# VPREB1 – Immunoglobulin iota chain in Homo sapiens

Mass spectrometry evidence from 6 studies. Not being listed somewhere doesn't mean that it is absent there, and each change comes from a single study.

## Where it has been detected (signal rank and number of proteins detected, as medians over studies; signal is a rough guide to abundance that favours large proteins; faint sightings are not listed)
NALM-6 cells	rank 2200 of 8100 (1 study)
RS4;11 cells	rank 2100 of 5800 (1 study)
SEM cells	rank 3300 of 8100 (1 study)
K562 cells	rank 4800 of 8100 (1 study)

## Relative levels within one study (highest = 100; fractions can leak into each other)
RS4;11 cells cell surface 100, SUP-B15 cells cell surface 79, TOM-1 cells cell surface 77, KOPN-8 cells cell surface 45, down to BEL-1 cells cell surface 23
P30-OHKUBO cells 100, Kasumi-9 cells 99, LC4-1 cells 82, NALL-1 cells 79, down to MOLT-17 cells 14

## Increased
human OCI-Ly8 diffuse large B cell lymphoma cells | DOT1L inhibitor plus EZH2 inhibitor vs DMSO | quantified only in Combination (n=4)

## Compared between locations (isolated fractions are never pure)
Homo sapiens cell surface | RS4;11 B-ALL cells vs EBV B lymphoblastoid cells | quantified only in RS4;11 (n=3)